== Gallus gallus C17H9orf78, Chromosome 9 open reading frame 78 ==

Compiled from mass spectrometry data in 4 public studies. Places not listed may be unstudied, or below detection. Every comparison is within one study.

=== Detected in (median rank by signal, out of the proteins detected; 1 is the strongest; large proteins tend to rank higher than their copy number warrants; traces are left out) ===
DT40 cells [rank 1700 of 6100 (1 study)]
midbrain [rank 1700 of 5800 (1 study)]
chondrogenic micromass culture [rank 3000 of 5900 (1 study)]

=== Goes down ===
chondrogenic micromass cultures from chicken embryonic limb bud chondroprogenitor cells | day 15 vs day 1 of chondrogenic culture | quantified only in Day 1 (n=3)
chondrogenic micromass cultures from chicken embryonic limb bud chondroprogenitor cells | day 6 vs day 1 of chondrogenic culture | quantified only in Day 1 (n=3)

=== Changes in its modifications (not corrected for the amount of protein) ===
S261 phosphorylation (F1P4D4): chicken embryos (blastoderm) | 4 h incubation at 37.8 °C vs diapause | 1.5-fold lower (n=3)